## Arabidopsis thaliana GLL22 (GDSL esterase/lipase 22)

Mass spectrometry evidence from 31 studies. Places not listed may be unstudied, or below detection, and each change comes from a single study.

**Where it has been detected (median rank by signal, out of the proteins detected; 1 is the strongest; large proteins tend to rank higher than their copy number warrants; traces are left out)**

• root — rank 45 of 4800 (7 studies, 8 to 160)
• seedling — rank 340 of 3800 (15 studies, middle half 260 to 570)
• shoot — rank 480 of 6000 (3 studies, 120 to 1400)
• seedling (Arabidopsis thaliana with Actinacidiphila bryophytorum) — rank 740 of 2400 (1 study)
• seedling (Arabidopsis thaliana with Actinacidiphila cocklensis) — rank 790 of 2400 (1 study)
• whole plant — rank 1800 of 5600 (4 studies, 350 to 3200)

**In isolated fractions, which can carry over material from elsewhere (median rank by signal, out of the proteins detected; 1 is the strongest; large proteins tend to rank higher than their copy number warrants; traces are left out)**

• root, plasma membrane — rank 10 of 4800 (1 study)
• hypocotyl, membranes — rank 210 of 910 (1 study)

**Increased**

• 90 min twilight vs 0 min twilight in wild type [rosettes of Arabidopsis thaliana Col-0 plants grown in 12 h light/12 h dark]: 1.7× (n=4)
• imbibed (48 h) vs after-ripened seeds, monosomal fraction [seeds of Arabidopsis thaliana accession Col-0]: 76× (n=3)
• snap33-1 mutant vs wild type [12-day-old Arabidopsis thaliana seedlings]: 2.5× (n=3)
• lincomycin vs untreated, in Col-0 [6-day-old Arabidopsis thaliana Col-0 seedlings]: 1.6× (n=3)
• nitrogen starvation vs control with nitrogen [Arabidopsis thaliana Col-0 plants]: 3.9× (n=4)
• nitrogen starvation vs control with nitrogen, in atg5 knockout [Arabidopsis thaliana plants]: 1.6× (n=4)
• nitrogen starvation vs control with nitrogen, in atg7 knockout [Arabidopsis thaliana plants]: 1.7× (n=4)
• nitrogen starvation vs control with nitrogen, in atg8 nine-gene mutant [Arabidopsis thaliana plants]: 1.8× (n=4)

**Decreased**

• 72 h vs 48 h after imbibition [seeds of Arabidopsis thaliana Col-0]: 2.4× (n=3)
• Cvi-0 vs Col-0, imbibed seeds, monosomal fraction [seeds of Arabidopsis thaliana accession Cvi-0 vs seeds of Arabidopsis thaliana accession Col-0]: 30× (n=3)
• 72 h white light vs 0 h (etiolated) [whole seedlings of Arabidopsis thaliana Col-0 grown 3 days in the dark]: 1.6× (n=3)
• 96 h white light vs 0 h (etiolated) [whole seedlings of Arabidopsis thaliana Col-0 grown 3 days in the dark]: 1.8× (n=3)